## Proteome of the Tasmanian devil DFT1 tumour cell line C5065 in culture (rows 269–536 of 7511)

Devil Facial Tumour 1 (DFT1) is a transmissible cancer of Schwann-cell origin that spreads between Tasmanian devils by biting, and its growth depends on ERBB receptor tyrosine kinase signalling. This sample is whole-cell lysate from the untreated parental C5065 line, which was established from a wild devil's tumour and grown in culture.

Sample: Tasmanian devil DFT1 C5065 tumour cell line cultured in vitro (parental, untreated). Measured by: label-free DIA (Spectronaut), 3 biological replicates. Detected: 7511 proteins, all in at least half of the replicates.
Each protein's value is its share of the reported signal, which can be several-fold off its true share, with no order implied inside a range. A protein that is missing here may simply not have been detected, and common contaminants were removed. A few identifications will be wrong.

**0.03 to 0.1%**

| Gene name | Protein name |
| --- | --- |
| A0A7N4P3N0 | Ubiquitin-like protein NEDD8 |
| A0A7N4PF86 | 14-3-3 domain-containing protein |
| A0A7N4PT11 | S-adenosyl-L-homocysteine hydrolase NAD binding domain-containing protein |
| A0A7N4PT94 | Ribosomal protein L36a |
| AARS | Alanine--tRNA ligase |
| ACAA2 | Acetyl-CoA acyltransferase 2 |
| ACTR1B | Actin related protein 1B |
| AHCYL1 | Adenosylhomocysteinase like 1 |
| AIFM1 | Apoptosis inducing factor mitochondria associated 1 |
| AK2 | Adenylate kinase 2 |
| AKR1A1 | Aldo-keto reductase family 1 member A1 |
| ALDH2 | Aldehyde dehydrogenase domain-containing protein |
| ALDH7A1 | aldehyde dehydrogenase (NAD(+)) |
| ALYREF | Aly/REF export factor |
| ANXA11 | Annexin |
| APC | APC regulator of WNT signaling pathway |
| ARF1 | ADP-ribosylation factor |
| ARHGDIA | Rho GDP dissociation inhibitor alpha |
| ARL1 | ADP ribosylation factor like GTPase 1 |
| ARL3 | ADP ribosylation factor like GTPase 3 |
| ARPC4 | Actin-related protein 2/3 complex subunit 4 |
| ARPC5 | Actin-related protein 2/3 complex subunit 5 |
| ATIC | Bifunctional purine biosynthesis protein ATIC |
| ATP5F1D | ATP synthase F1 subunit delta |
| ATP5F1E | Uncharacterized protein |
| ATP5PD | ATP synthase subunit d, mitochondrial |
| ATP5PO | ATP synthase subunit O, mitochondrial |
| BTF3L4 | Transcription factor BTF3 |
| C1QBP | Complement component 1 Q subcomponent-binding protein, mitochondrial |
| CALM3 | EF-hand domain-containing protein |
| CALU | Calumenin |
| CAND1 | Cullin associated and neddylation dissociated 1 |
| CAP1 | Adenylyl cyclase-associated protein |
| CAPZA1 | F-actin-capping protein subunit alpha |
| CAPZB | F-actin-capping protein subunit beta |
| CBX3 | Chromobox 3 |
| CCT2 | T-complex protein 1 subunit beta |
| CCT5 | T-complex protein 1 subunit epsilon |
| CCT7 | T-complex protein 1 subunit eta |
| CDC42 | Cell division control protein 42 homolog |
| CHCHD2 | CHCH domain-containing protein |
| CKAP4 | Cytoskeleton associated protein 4 |
| CKAP5 | Cytoskeleton associated protein 5 |
| CKB | creatine kinase |
| CLTA | Clathrin light chain |
| CLTCL1 | Clathrin heavy chain |
| CMPK1 | UMP-CMP kinase |
| COPZ1 | Coatomer subunit zeta |
| CPOX | coproporphyrinogen oxidase |
| CSE1L | Exportin-2 |
| CSRP2 | Cysteine and glycine rich protein 2 |
| CTSB | Cathepsin B |
| CYB5A | Cytochrome b5 type A |
| CYB5R3 | cytochrome-b5 reductase |
| DDX1 | ATP-dependent RNA helicase |
| DLD | Dihydrolipoyl dehydrogenase |
| DPP3 | Dipeptidyl peptidase 3 |
| DPYSL3 | Amidohydrolase-related domain-containing protein |
| EIF2S1 | Eukaryotic translation initiation factor 2 subunit 1 |
| EIF3A | Eukaryotic translation initiation factor 3 subunit A |
| EIF3D | Eukaryotic translation initiation factor 3 subunit D |
| EIF4B | Eukaryotic translation initiation factor 4B |
| ETFA | Electron transfer flavoprotein subunit alpha |
| ETFB | Electron transfer flavoprotein subunit beta |
| EWSR1 | EWS RNA binding protein 1 |
| FKBP3 | peptidylprolyl isomerase |
| FKBP4 | peptidylprolyl isomerase |
| FLNC | Filamin C |
| G3VRA8 | Small ribosomal subunit protein uS17 N-terminal domain-containing protein |
| G3W0E4 | Acyl-CoA dehydrogenase/oxidase C-terminal domain-containing protein |
| GALK1 | Galactokinase 1 |
| GDI1 | Rab GDP dissociation inhibitor |
| GDI2 | Rab GDP dissociation inhibitor |
| GLO1 | Lactoylglutathione lyase |
| GLRX3 | Glutaredoxin 3 |
| GLS | glutaminase |
| GLUD1 | glutamate dehydrogenase |
| GNB2 | G protein subunit beta 2 |
| GSN | Gelsolin |
| GSTO1 | Glutathione S-transferase omega |
| HADH | Hydroxyacyl-CoA dehydrogenase |
| HADHA | enoyl-CoA hydratase |
| HDGF | Heparin binding growth factor |
| HEXA | Beta-hexosaminidase |
| HMGB2 | High mobility group box 2 |
| HMGB3 | High mobility group box 3 |
| HNRNPD | RRM domain-containing protein |
| HNRNPL | Heterogeneous nuclear ribonucleoprotein L |
| HPRT1 | Hypoxanthine phosphoribosyltransferase |
| HSPA4 | Heat shock 70 kDa protein 4 |
| HYOU1 | Hypoxia up-regulated 1 |
| IDH1 | Isocitrate dehydrogenase |
| ILF3 | Interleukin enhancer binding factor 3 |
| IMMT | MICOS complex subunit MIC60 |
| ITGA6 | Integrin subunit alpha 6 |
| ITGB1 | Integrin beta |
| KHDRBS1 | KH RNA binding domain containing, signal transduction associated 1 |
| KHSRP | KH-type splicing regulatory protein |
| KPNB1 | Karyopherin subunit beta 1 |
| LAMP1 | Lysosomal associated membrane protein 1 |
| LASP1 | LIM and SH3 domain protein 1 |
| LDHB | L-lactate dehydrogenase |
| LOC100915652 | Small ribosomal subunit protein uS12 |
| LOC100915796 | Uncharacterized protein |
| LOC100918187 | Eukaryotic translation initiation factor 3 subunit C |
| LOC100918961 | Aldehyde dehydrogenase domain-containing protein |
| LOC100925390 | Small nuclear ribonucleoprotein-associated protein |
| LOC100929908 | Ig-like domain-containing protein |
| LOC100930002 | Small nuclear ribonucleoprotein Sm D2 |
| LOC100932434 | Large ribosomal subunit protein eL30 |
| LOC100932646 | 60S ribosomal protein L34 |
| LOC100935369 | Ubiquinol-cytochrome c reductase core protein 2 |
| LOC116419324 | T-complex protein 1 subunit epsilon |
| LOC116420404 | Ribosomal protein L10e/L16 domain-containing protein |
| LRPPRC | Leucine rich pentatricopeptide repeat containing |
| LRRC59 | Leucine rich repeat containing 59 |
| LTA4H | Leukotriene A(4) hydrolase |
| MAPRE1 | Microtubule associated protein RP/EB family member 1 |
| MARCKS | Myristoylated alanine rich protein kinase C substrate |
| MATR3 | Matrin 3 |
| MESD | LRP chaperone MESD |
| MGST3 | Microsomal glutathione S-transferase 3 |
| MPZ | Myelin protein P0 |
| MSN | FERM domain-containing protein |
| MTHFD1 | C-1-tetrahydrofolate synthase, cytoplasmic |
| MYL12A | Myosin light chain 12A |
| NACA | NAC-A/B domain-containing protein |
| NAP1L1 | Nucleosome assembly protein 1 like 1 |
| NARS1 | asparagine--tRNA ligase |
| NDUFS1 | NADH-ubiquinone oxidoreductase 75 kDa subunit, mitochondrial |
| NIPSNAP1 | Nipsnap homolog 1 |
| NPC2 | NPC intracellular cholesterol transporter 2 |
| NPR3 | Receptor ligand binding region domain-containing protein |
| NSF | Vesicle-fusing ATPase |
| OGDHL | oxoglutarate dehydrogenase (succinyl-transferring) |
| OGT | UDP-N-acetylglucosamine--peptide N-acetylglucosaminyltransferase 110 kDa subunit |
| PA2G4 | Proliferation-associated 2G4 |
| PAFAH1B2 | SGNH hydrolase-type esterase domain-containing protein |
| PAXBP1 | PAX3 and PAX7 binding protein 1 |
| PC | pyruvate carboxylase |
| PCNA | Proliferating cell nuclear antigen |
| PDAP1 | PDGFA associated protein 1 |
| PDHB | Pyruvate dehydrogenase E1 component subunit beta |
| PDIA4 | Protein disulfide-isomerase A4 |
| PDLIM4 | PDZ and LIM domain 4 |
| PFKFB2 | 6-phosphofructo-2-kinase/fructose-2,6-biphosphatase 2 |
| PFKL | ATP-dependent 6-phosphofructokinase |
| PGD | 6-phosphogluconate dehydrogenase, decarboxylating |
| PGM1 | phosphoglucomutase (alpha-D-glucose-1,6-bisphosphate-dependent) |
| PHAF1 | Phagosome assembly factor 1 |
| PLBD2 | Phospholipase B-like |
| PPP1CA | Serine/threonine-protein phosphatase |
| PPP2R1A | Protein phosphatase 2 scaffold subunit Aalpha |
| PRDX4 | Peroxiredoxin 4 |
| PRDX5 | Peroxiredoxin-5 |
| PSAT1 | Phosphoserine aminotransferase |
| PSMA1 | Proteasome subunit alpha type |
| PSMA2 | Proteasome subunit alpha type |
| PSMA3 | Proteasome subunit alpha type |
| PSMA6 | Proteasome subunit alpha type |
| PSMA7 | Proteasome subunit alpha type |
| PSMA8 | Proteasome subunit alpha type |
| PSMB1 | Proteasome subunit beta |
| PSMC1 | Proteasome 26S subunit, ATPase 1 |
| PSMC3 | Proteasome 26S subunit, ATPase 3 |
| PSMD14 | Proteasome 26S subunit, non-ATPase 14 |
| PSPC1 | Paraspeckle component 1 |
| PTBP1 | Polypyrimidine tract-binding protein 1 |
| PYCR1 | Pyrroline-5-carboxylate reductase |
| RAB11A | RAB11A, member RAS oncogene family |
| RAB11B | RAB11B, member RAS oncogene family |
| RAB5C | RAB5C, member RAS oncogene family |
| RAB6A | RAB6A, member RAS oncogene family |
| RAB7A | RAB7A, member RAS oncogene family |
| RAC1 | Rac family small GTPase 1 |
| RBBP4 | Histone-binding protein RBBP4 N-terminal domain-containing protein |
| RCN1 | Reticulocalbin 1 |
| RMDN3 | Regulator of microtubule dynamics 3 |
| RPL15 | Ribosomal protein L15 |
| RPL18A | 60S ribosomal protein L18a |
| RPL19 | Ribosomal protein L19 |
| RPL23A | Large ribosomal subunit protein uL23 N-terminal domain-containing protein |
| RPL3 | Ribosomal protein L3 |
| RPL5 | Ribosomal protein L5 |
| RPL9 | Large ribosomal subunit protein uL6 |
| RPN2 | Dolichyl-diphosphooligosaccharide--protein glycosyltransferase subunit 2 |
| RPS14 | Ribosomal protein S14 |
| RPS23 | Small ribosomal subunit protein uS12 |
| RPS24 | 40S ribosomal protein S24 |
| RPS6 | 40S ribosomal protein S6 |
| RTCB | RNA-splicing ligase RtcB homolog |
| RTN4 | Reticulon |
| SARNP | SAP domain containing ribonucleoprotein |
| SARS1 | serine--tRNA ligase |
| SDHA | Succinate dehydrogenase [ubiquinone] flavoprotein subunit, mitochondrial |
| SEC61B | Protein transport protein Sec61 subunit beta |
| SEPTIN7 | Septin |
| SLC25A11 | Solute carrier family 25 member 11 |
| SNCG | Gamma-synuclein |
| SNRPA1 | Small nuclear ribonucleoprotein polypeptide A' |
| SNX3 | Sorting nexin-3 |
| SPTBN2 | Spectrin beta, non-erythrocytic 2 |
| SRSF2 | RRM domain-containing protein |
| SRSF6 | RRM domain-containing protein |
| SRSF7 | Serine and arginine rich splicing factor 7 |
| SSR1 | Translocon-associated protein subunit alpha |
| SSRP1 | FACT complex subunit SSRP1 |
| SUCLG2 | Succinate--CoA ligase |
| TALDO1 | Transaldolase |
| TARS1 | threonine--tRNA ligase |
| TBCA | Tubulin-specific chaperone A |
| TENM1 | Teneurin transmembrane protein 1 |
| THOP1 | Peptidase M3A/M3B catalytic domain-containing protein |
| TIMM44 | RRM domain-containing protein |
| TKTL1 | Transketolase signature 1 domain-containing protein |
| TLN1 | Talin 1 |
| TLR9 | TIR domain-containing protein |
| TMED5 | GOLD domain-containing protein |
| TMX1 | Thioredoxin domain-containing protein |
| TOP1 | DNA topoisomerase I |
| TRIM28 | Tripartite motif containing 28 |
| TXNDC5 | protein disulfide-isomerase |
| TXNL1 | Thioredoxin like 1 |
| U2AF1 | U2 small nuclear RNA auxiliary factor 1 |
| UBE2V1 | Ubiquitin conjugating enzyme E2 V1 |
| UCHL1 | Ubiquitin carboxyl-terminal hydrolase |
| USP42 | Ubiquitin specific peptidase 42 |
| VCL | Vinculin |
| VCP | Transitional endoplasmic reticulum ATPase |
| VPS35 | Vacuolar protein sorting-associated protein 35 |
| YBX1 | Y-box binding protein 1 |

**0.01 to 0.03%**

| Gene | Protein |
| --- | --- |
| ACAA1 | Ubiquitin-like domain-containing protein |
| ACADVL | Acyl-CoA dehydrogenase very long chain |
| ADH5 | S-(hydroxymethyl)glutathione dehydrogenase |
| ATP2A3 | Calcium-transporting ATPase |
| ATP5MG | ATP synthase subunit |
| CKMT1A | creatine kinase |
| CLGN | Calmegin |
| CORO1C | Coronin |
| DDX39A | RNA helicase |
| DEK | DEK proto-oncogene |
| EDC4 | Enhancer of mRNA-decapping protein 4 |
| EIF3B | Eukaryotic translation initiation factor 3 subunit B |
| FGGY | FGGY carbohydrate kinase domain containing |
| HNRNPR | Heterogeneous nuclear ribonucleoprotein R |
| IQGAP1 | IQ motif containing GTPase activating protein 1 |
| LMAN2 | L-type lectin-like domain-containing protein |
| LOC100928760 | ribose-phosphate diphosphokinase |
| NDRG1 | N-myc downstream regulated 1 |
| OSTC | Oligosaccharyltransferase complex subunit |
| PALS2 | Protein associated with LIN7 2, MAGUK p55 family member |
| PSMB6 | Proteasome subunit beta |
| PSMC2 | Proteasome 26S subunit, ATPase 2 |
| PSMC5 | Proteasome 26S subunit, ATPase 5 |
| QDPR | Quinoid dihydropteridine reductase |
| RAB1A | RAB1A, member RAS oncogene family |
| RAD23B | UV excision repair protein RAD23 |
| RCC2 | Regulator of chromosome condensation 2 |
| RPL21 | 60S ribosomal protein L21 |
| SAR1B | Secretion associated Ras related GTPase 1B |
| SERBP1 | SERPINE1 mRNA binding protein 1 |
| SMIM20 | Small integral membrane protein 20 |
| SNRNP70 | U1 small nuclear ribonucleoprotein 70 kDa |
| SPARC | SPARC |
| SUPT16H | FACT complex subunit |
| TNPO1 | Transportin 1 |
| TOMM70 | Translocase of outer mitochondrial membrane 70 |
| UBE2M | Ubiquitin conjugating enzyme E2 M |